Snai1 – Zinc finger protein SNAI1 in Mus musculus

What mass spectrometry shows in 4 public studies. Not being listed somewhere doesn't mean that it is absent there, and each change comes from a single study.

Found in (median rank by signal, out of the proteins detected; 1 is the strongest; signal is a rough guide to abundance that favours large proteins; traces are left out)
  E0771 cells: no. 4000 of 6000 (1 study)

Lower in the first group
  mouse EPP2 pancreatic cancer cells with doxycycline-induced Cas9; 50 nM rapamycin (40 h) vs DMSO in Ctu1 knockout cells: 1.9x (n=5)

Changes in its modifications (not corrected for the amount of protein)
  S92 phosphorylation (Q02085): ULK1/ULK2 double knockout mouse embryonic fibroblasts; HBSS starvation (1 h) vs fed DMEM, in ULK1-re-expressing cells: 1.9x lower (n=5)
  T89 phosphorylation (Q02085): mouse 3T3-L1 adipocytes differentiated in culture; dexamethasone vs untreated, both unstimulated: 2.5x higher (n=4)